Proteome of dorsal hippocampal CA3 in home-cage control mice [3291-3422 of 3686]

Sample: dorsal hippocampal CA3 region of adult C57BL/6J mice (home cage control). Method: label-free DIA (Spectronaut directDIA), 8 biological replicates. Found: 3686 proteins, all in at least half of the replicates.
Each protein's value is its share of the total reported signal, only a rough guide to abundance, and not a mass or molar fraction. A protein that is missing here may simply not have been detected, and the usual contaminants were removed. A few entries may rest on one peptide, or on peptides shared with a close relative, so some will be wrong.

symbol,amount (ppm),seen in
Lamc1,9.7,8/8
Tph2,9.7,8/8
Mtmr7,9.6,8/8
Spg7,9.6,8/8
Syt17,9.6,8/8
Ptp4a1,9.6,8/8
Cc2d1a,9.6,8/8
Fmr1,9.6,8/8
Col4a1,9.6,6/8
Aagab,9.5,8/8
Fbxo3,9.5,4/8
Eif2b1,9.5,6/8
Chn1,9.5,8/8
Nup35,9.5,8/8
Spire1,9.4,8/8
Trappc10,9.4,8/8
Ranbp2,9.4,8/8
Mrpl15,9.4,8/8
Rlbp1,9.4,6/8
Agtpbp1,9.4,8/8
Sf3b4,9.4,7/8
Lzts3,9.3,8/8
Rexo2,9.3,8/8
Ncoa7,9.3,8/8
Memo1,9.2,8/8
Itga6,9.2,8/8
Cdk17,9.2,7/8
Tbc1d15,9.2,7/8
Enpp4,9.2,8/8
Ctif,9.1,8/8
Srrm1,9.1,7/8
Aifm3,9.1,8/8
Csnk1g3,9.1,8/8
Clcn4,9.1,8/8
Mrtfb,9.1,8/8
Eif3h,9.1,8/8
Ccm2,9,8/8
Ddn,9,8/8
Setd3,9,8/8
Cacna1c,9,8/8
Stat3,9,8/8
Slc22a17,8.9,6/8
Magi1,8.9,8/8
Snrnp40,8.9,8/8
Itgam,8.9,8/8
Tenm4,8.9,8/8
Crot,8.9,7/8
Mprip,8.9,8/8
Yars2,8.8,8/8
Parva,8.8,7/8
Pnn,8.8,8/8
Ccdc136,8.7,8/8
Mrpl14,8.7,7/8
Ptprj,8.7,8/8
Btf3l4,8.7,8/8
Naaa,8.6,7/8
Snx15,8.6,8/8
Srpra,8.6,6/8
Limd2,8.6,7/8
Tyro3,8.6,6/8
Tbk1,8.6,7/8
Cfdp1,8.6,7/8
Dag1,8.5,6/8
Hectd1,8.5,8/8
Limch1,8.5,8/8
Fntb,8.5,7/8
Pacs2,8.5,8/8
Mrps30,8.5,8/8
Tgfbrap1,8.4,8/8
Mrrf,8.4,8/8
Hdgfl2,8.4,8/8
Gcat,8.3,8/8
Abcf1,8.3,8/8
Slit1,8.3,8/8
Sh3bp1,8.3,8/8
Brinp2,8.3,8/8
Evl,8.3,8/8
Pacsin3,8.3,8/8
Vipas39,8.3,8/8
Ppp1r12b,8.2,8/8
Mrpl37,8.2,6/8
Kcnip2,8.2,8/8
Mturn,8.1,5/8
Pla2g6,8.1,8/8
Fibp,8.1,8/8
Dtnb,8.1,8/8
Usp24,8.1,8/8
Slc20a2,8,5/8
Rprd1b,8,8/8
Fbll1,8,8/8
Tbc1d10a,8,8/8
Tp53bp1,8,8/8
Mrps18a,8,7/8
Coq8a,8,8/8
Rhoc,8,5/8
Galnt16,8,8/8
Gramd1b,8,8/8
Faim,7.9,7/8
Stk25,7.9,8/8
Pik3r1,7.9,8/8
Eif5b,7.9,8/8
Xpot,7.8,8/8
Vps4b,7.8,7/8
Pcnp,7.8,8/8
Tpmt,7.8,7/8
Prpf31,7.8,8/8
Efnb1,7.7,6/8
Ppip5k1,7.7,7/8
Nhsl2,7.7,8/8
Wdr82,7.7,8/8
Cdk18,7.6,6/8
Bag4,7.6,8/8
Dpy30,7.6,8/8
Ufsp2,7.6,7/8
Dnajc3,7.6,7/8
Gcc2,7.6,7/8
Cit,7.6,8/8
Tmem121b,7.6,7/8
Sugp2,7.5,7/8
Sema4d,7.5,8/8
Pir,7.5,7/8
Cnpy3,7.5,8/8
Skic8,7.5,8/8
Lims1,7.4,8/8
Tubgcp2,7.4,8/8
Ubr1,7.4,8/8
Rasgrf2,7.4,8/8
Celf1,7.4,8/8
Ripor1,7.4,8/8
Nploc4,7.4,8/8
Nid1,7.3,7/8
Trappc2,7.3,4/8